Proteome of mouse (C57BL/6) lens fiber cells from control and cigarette smoke-exposed animals [1-209 of 2303]

Lens fiber cells were separated from the lens epithelium under a microscope, and each sample pooled fiber cells from the eyes of several C57BL/6 mice. Half of the mice had been exposed to whole-body cigarette smoke from late gestation through about three and a half months of age, and the rest were age-matched unexposed controls; here both groups are combined. Lens fiber cells are elongated, organelle-free cells packed with crystallins, whose dense, ordered packing keeps the lens transparent.

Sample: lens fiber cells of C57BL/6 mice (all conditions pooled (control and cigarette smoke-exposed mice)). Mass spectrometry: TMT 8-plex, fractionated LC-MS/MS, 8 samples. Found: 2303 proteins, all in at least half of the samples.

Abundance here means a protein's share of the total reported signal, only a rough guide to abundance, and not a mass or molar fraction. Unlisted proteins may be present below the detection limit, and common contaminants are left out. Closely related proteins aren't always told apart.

gene	protein_id	description	amount (%)
Cryaa	P24622	Alpha-crystallin A chain	4.6
Cryba1	Q9QXC6	Beta-A3/A1 crystallin protein	3.3
Crybb2	P62696	Beta-crystallin B2	3.2
Crygc	A3RLD5	Gamma-crystallin C	2.3
Crybb1	Q9WVJ5	Beta-crystallin B1	2.2
Cryab	P23927	Alpha-crystallin B chain	1.7
Sptan1	A3KGU7	Spectrin alpha chain, non-erythrocytic 1	1.6
Crybb3	Q9JJU9	Beta-crystallin B3	1.6
Cryga	P04345	Gamma-crystallin A	1.5
Fabp5	Q05816	Fatty acid-binding protein 5	1.4
Crygb	P04344	Gamma-crystallin B	1.3
Crygd	P04342	Gamma-crystallin D	1.3
Cryba2	Q9JJV1	Beta-crystallin A2	1.1
Crygs	O35486	Gamma-crystallin S	0.99
Plec	Q9QXS1	Plectin	0.91
Sptbn1	Q62261	Spectrin beta chain, non-erythrocytic 1	0.89
Actb	P60710	Actin, cytoplasmic 1	0.89
Cryba4	Q9JJV0	Beta-crystallin A4	0.84
Dync1h1	Q9JHU4	Cytoplasmic dynein 1 heavy chain 1	0.76
Vim	P20152	Vimentin	0.7
Bfsp2	Q6NVD9	Phakinin	0.7
Ahnak	E9Q616	AHNAK nucleoprotein (desmoyokin)	0.68
Pkm	P52480	Pyruvate kinase PKM	0.56
Bfsp1	A2AMT1	Filensin	0.53
Gapdh	A0A0A0MQF6	Glyceraldehyde-3-phosphate dehydrogenase	0.52
Sptb	Q3UGX2	Spectrin beta chain	0.5
Eno1	P17182	Alpha-enolase	0.48
Sptbn2	Q68FG2	Spectrin beta chain	0.45
Hspa8	P63017	Heat shock cognate 71 kDa protein	0.45
Cryge	Q03740	Gamma-crystallin E	0.44
Lgsn	Q8CIX8	Lengsin	0.42
Ipo5	Q8BKC5	Importin-5	0.4
Eef2	P58252	Elongation factor 2	0.4
Hsp90aa1	P07901	Heat shock protein HSP 90-alpha	0.38
Tubb4b	P68372	Tubulin beta-4B chain	0.38
Ywhae	P62259	14-3-3 protein epsilon	0.38
Tuba1a	P68369	Tubulin alpha-1A chain	0.37
Cltc	Q5SXR6	Clathrin heavy chain	0.34
Eef1a1	P10126	Elongation factor 1-alpha 1	0.32
Vcp	Q01853	Transitional endoplasmic reticulum ATPase	0.32
Aldh1a1	P24549	Aldehyde dehydrogenase 1A1	0.32
Pgk1	P09411	Phosphoglycerate kinase 1	0.31
Gdi2	Q61598	Rab GDP dissociation inhibitor beta	0.3
Rps27a	P62983	Ubiquitin-ribosomal protein eS31 fusion protein	0.28
Ank2	S4R2F3	Ankyrin-2	0.27
Tkt	P40142	Transketolase	0.25
Ezr	P26040	Ezrin	0.25
Hspb1	P14602	Heat shock protein beta-1	0.25
Crygn	Q8VHL5	Gamma-crystallin N	0.25
Pygl	Q9ET01	Glycogen phosphorylase, liver form	0.25
Ppia	P17742	Peptidyl-prolyl cis-trans isomerase A	0.25
Ass1	P16460	Argininosuccinate synthase	0.24
Park7	Q99LX0	Parkinson disease protein 7 homolog	0.24
Ctnna2	E0CXB9	Catenin alpha-2	0.22
Flna	Q8BTM8	Filamin-A	0.22
Hsp90ab1	P11499	Heat shock protein HSP 90-beta	0.22
Anxa1	P10107	Annexin A1	0.22
Gsn	P13020	Gelsolin	0.22
Cct8	P42932	T-complex protein 1 subunit theta	0.22
Kpnb1	P70168	Importin subunit beta-1	0.21
Fasn	P19096	Fatty acid synthase	0.21
Eif4a1	P60843	Eukaryotic initiation factor 4A-I	0.21
Paics	Q9DCL9	Bifunctional phosphoribosylaminoimidazole carboxylase/phosphoribosylaminoimidazole succinocarboxamide synthetase	0.21
Cct2	P80314	T-complex protein 1 subunit beta	0.2
Gstm1	P10649	Glutathione S-transferase Mu 1	0.2
Gss	P51855	Glutathione synthetase	0.2
Myh9	Q8VDD5	Myosin-9	0.19
Uba1	Q02053	Ubiquitin-like modifier-activating enzyme 1	0.19
Tcp1	P11983	T-complex protein 1 subunit alpha	0.18
Arvcf	P98203	Splicing regulator ARVCF	0.18
Cotl1	Q9CQI6	Coactosin-like protein	0.17
Eprs1	Q8CGC7	Bifunctional glutamate/proline--tRNA ligase	0.17
Cct7	P80313	T-complex protein 1 subunit eta	0.17
Pfn1	P62962	Profilin-1	0.17
Uchl1	Q9R0P9	Ubiquitin carboxyl-terminal hydrolase isozyme L1	0.17
Pgam2	O70250	Phosphoglycerate mutase 2	0.17
Prdx1	P35700	Peroxiredoxin-1	0.17
Dstn	Q9R0P5	Destrin	0.16
Aldoc	P05063	Fructose-bisphosphate aldolase C	0.16
Usp9x	P70398	Ubiquitin carboxyl-terminal hydrolase 9X	0.16
Ctnnb1	Q02248	Catenin beta-1	0.16
Npepps	Q11011	Puromycin-sensitive aminopeptidase	0.16
Vwa5a	Q99KC8	von Willebrand factor A domain-containing protein 5A	0.16
Gstp1	P19157	Glutathione S-transferase P 1	0.16
Npl	Q9DCJ9	N-acetylneuraminate lyase	0.16
Hspa4	Q3U2G2	Heat shock 70 kDa protein 4	0.15
Stip1	Q60864	Stress-induced-phosphoprotein 1	0.15
Synm	Q70IV5	Synemin	0.15
Pygm	Q9WUB3	Glycogen phosphorylase, muscle form	0.15
Cand1	Q6ZQ38	Cullin-associated NEDD8-dissociated protein 1	0.15
Eno3	P21550	Beta-enolase	0.15
Anxa6	P14824	Annexin A6	0.15
Cct3	P80318	T-complex protein 1 subunit gamma	0.15
Myo1b	Q7TQD7	Myo1b protein	0.15
Anxa2	P07356	Annexin A2	0.14
Pgm1	Q9D0F9	Phosphoglucomutase-1	0.14
Capn3	A2AVV5	Calpain-3	0.14
Ldha	A0A1B0GSX0	L-lactate dehydrogenase	0.14
Eif3a	P23116	Eukaryotic translation initiation factor 3 subunit A	0.14
Cct4	P80315	T-complex protein 1 subunit delta	0.14
Gpd1	P13707	Glycerol-3-phosphate dehydrogenase [NAD(+)], cytoplasmic	0.14
Ywhaz	P63101	14-3-3 protein zeta/delta	0.14
Ddb1	Q3U1J4	DNA damage-binding protein 1	0.14
Rnh1	A0A1B0GSG5	Ribonuclease inhibitor	0.14
Pdcd6ip	Q9WU78	Programmed cell death 6-interacting protein	0.14
123	123		0.14
Cct6a	P80317	T-complex protein 1 subunit zeta	0.14
Actn4	A0A1L1SV25	Alpha-actinin-4	0.14
Basp1	Q91XV3	Brain acid soluble protein 1	0.14
Gstm5	P48774	Glutathione S-transferase Mu 5	0.13
Ube2o	Q6ZPJ3	(E3-independent) E2 ubiquitin-conjugating enzyme UBE2O	0.13
Atp1a1	Q8VDN2	Sodium/potassium-transporting ATPase subunit alpha-1	0.13
Tdrd7	A0A0A0MQD1	Tudor domain-containing protein 7	0.13
Nap1l4	B7ZNL2	Nap1l4 protein	0.13
Rack1	P68040	Small ribosomal subunit protein RACK1	0.13
Pebp1	P70296	Phosphatidylethanolamine-binding protein 1	0.13
Epb41l2	O70318	Band 4.1-like protein 2	0.13
Capn2	O08529	Calpain-2 catalytic subunit	0.13
Gpd1l	Q3ULJ0	Glycerol-3-phosphate dehydrogenase 1-like protein	0.13
Cct5	P80316	T-complex protein 1 subunit epsilon	0.13
Aldh7a1	Q9DBF1	Alpha-aminoadipic semialdehyde dehydrogenase	0.12
Tln1	P26039	Talin-1	0.12
Gstm2	P15626	Glutathione S-transferase Mu 2	0.12
Kif1a	A0A087WQE8	Kinesin-like protein KIF1A	0.12
Psmd2	Q8VDM4	26S proteasome non-ATPase regulatory subunit 2	0.12
Grifin	Q9D1U0	Grifin	0.12
Psmc3	O88685	26S proteasome regulatory subunit 6A	0.12
Myh10	Q3UH59	Myosin-10	0.11
Phgdh	Q61753	D-3-phosphoglycerate dehydrogenase	0.11
Dpysl2	O08553	Dihydropyrimidinase-related protein 2	0.11
Pfkl	P12382	ATP-dependent 6-phosphofructokinase, liver type	0.11
Prdx2	Q61171	Peroxiredoxin-2	0.11
Tpi1	P17751	Triosephosphate isomerase	0.11
Yars	A2A7S7	Tyrosine--tRNA ligase	0.11
Lars1	Q8BMJ2	Leucine--tRNA ligase, cytoplasmic	0.11
Rars1	Q9D0I9	Arginine--tRNA ligase, cytoplasmic	0.11
Gm20390	E9PZF0	Nucleoside diphosphate kinase	0.11
204	204		0.11
Pakap	O54931	PALM2-AKAP2 fusion protein	0.11
Rps3	P62908	Small ribosomal subunit protein uS3	0.11
Dctn1	E9Q586	Dynactin subunit 1	0.11
Eif2s1	Q6ZWX6	Eukaryotic translation initiation factor 2 subunit 1	0.11
Anxa3	O35639	Annexin A3	0.11
Rps2	P25444	Small ribosomal subunit protein uS5	0.11
Psat1	Q99K85	Phosphoserine aminotransferase	0.11
Ppp2r1a	Q76MZ3	Serine/threonine-protein phosphatase 2A 65 kDa regulatory subunit A alpha isoform	0.11
Psmc2	Q8BVQ9	26S proteasome regulatory subunit 7	0.1
Glo1	Q9CPU0	Lactoylglutathione lyase	0.1
Cars1	Q9ER72	Cysteine--tRNA ligase, cytoplasmic	0.1
Prdx5	P99029	Peroxiredoxin-5, mitochondrial	0.1
Dars1	Q922B2	Aspartate--tRNA ligase, cytoplasmic	0.1
Adh5	P28474	Alcohol dehydrogenase class-3	0.1
Aldoa	A6ZI44	Fructose-bisphosphate aldolase	0.1
Cndp2	Q9D1A2	Cytosolic non-specific dipeptidase	0.1
Cyfip2	Q5SQX6	Cytoplasmic FMR1-interacting protein 2	0.1
Usp5	Q3U4W8	Ubiquitin carboxyl-terminal hydrolase	0.1
Ap2a1	P17426	AP-2 complex subunit alpha-1	0.1
Arf3	P61205	ADP-ribosylation factor 3	0.099
Gnas	Q6R0H7	Guanine nucleotide-binding protein G(s) subunit alpha isoforms XLas	0.099
108	108		0.099
Eef1g	Q9D8N0	Elongation factor 1-gamma	0.099
Gja8	P28236	Gap junction alpha-8 protein	0.098
Prdx6	Q6GT24	Peroxiredoxin-6	0.097
Idh1	O88844	Isocitrate dehydrogenase [NADP] cytoplasmic	0.097
Rps4x	P62702	Small ribosomal subunit protein eS4	0.097
Ywhah	P68510	14-3-3 protein eta	0.097
Ywhaq	F6VW30	14-3-3 protein theta	0.097
Nrcam	Q810U4	Neuronal cell adhesion molecule	0.097
Akr1b1	P45376	Aldo-keto reductase family 1 member B1	0.096
Gpi	P06745	Glucose-6-phosphate isomerase	0.096
Pa2g4	P50580	Proliferation-associated protein 2G4	0.095
Wdr1	O88342	WD repeat-containing protein 1	0.095
Eif2s3x	Q9Z0N1	Eukaryotic translation initiation factor 2 subunit 3, X-linked	0.094
Ola1	Q9CZ30	Obg-like ATPase 1	0.093
Ndrg1	Q62433	Protein NDRG1	0.093
Rpl5	P47962	Large ribosomal subunit protein uL18	0.093
Kif5b	Q61768	Kinesin-1 heavy chain	0.093
Eif3l	Q8QZY1	Eukaryotic translation initiation factor 3 subunit L	0.092
Prkar1a	Q9DBC7	cAMP-dependent protein kinase type I-alpha regulatory subunit	0.092
Gars1	Q9CZD3	Glycine--tRNA ligase	0.091
Pygb	Q8CI94	Glycogen phosphorylase, brain form	0.09
Psmd3	P14685	26S proteasome non-ATPase regulatory subunit 3	0.09
Cul3	Q9JLV5	Cullin-3	0.09
Ggct	Q9D7X8	Gamma-glutamylcyclotransferase	0.09
Psma6	Q9QUM9	Proteasome subunit alpha type-6	0.089
Ap1b1	O35643	AP-1 complex subunit beta-1	0.089
Psmd12	Q9D8W5	26S proteasome non-ATPase regulatory subunit 12	0.088
Eif5b	Q05D44	Eukaryotic translation initiation factor 5B	0.088
Dbnl	Q62418	Drebrin-like protein	0.088
Glod4	Q9CPV4	Glyoxalase domain-containing protein 4	0.087
Arpc2	Q9CVB6	Actin-related protein 2/3 complex subunit 2	0.087
Rpl4	Q9D8E6	Large ribosomal subunit protein uL4	0.087
122	122		0.086
Cul1	Q9WTX6	Cullin-1	0.085
Vps35	Q9EQH3	Vacuolar protein sorting-associated protein 35	0.085
Eif3b	Q8JZQ9	Eukaryotic translation initiation factor 3 subunit B	0.085
Nap1l1	E9PW66	Nucleosome assembly protein 1-like 1	0.085
Atp6v1a	P50516	V-type proton ATPase catalytic subunit A	0.085
Rplp0	P14869	Large ribosomal subunit protein uL10	0.084
Macf1	E9PVY8	Microtubule-actin cross-linking factor 1	0.084
Me1	P06801	NADP-dependent malic enzyme	0.084
Pgm5	Q8BZF8	Phosphoglucomutase-like protein 5	0.084
Flnb	Q80X90	Filamin-B	0.083
Cyrib	Q921M7	CYFIP-related Rac1 interactor B	0.083
Rpl3	P27659	Large ribosomal subunit protein uL3	0.083
Mtpn	P62774	Myotrophin	0.083
Cap2	Q9CYT6	Adenylyl cyclase-associated protein 2	0.083
Lgals1	P16045	Galectin-1	0.082
Ide	F6RPJ9	Insulin-degrading enzyme	0.082

Alpha-, beta- and gamma-crystallins take most of the top places, as expected for lens fiber mass. The lens-specific beaded filament proteins phakinin (Bfsp2) and filensin (Bfsp1), the lens glutamine-synthetase-like protein lengsin, and a spectrin–ankyrin membrane skeleton also rank high. Glycolytic enzymes such as pyruvate kinase, GAPDH, enolase and phosphoglycerate kinase are prominent, which fits fiber cells that lose their mitochondria and rely on glycolysis.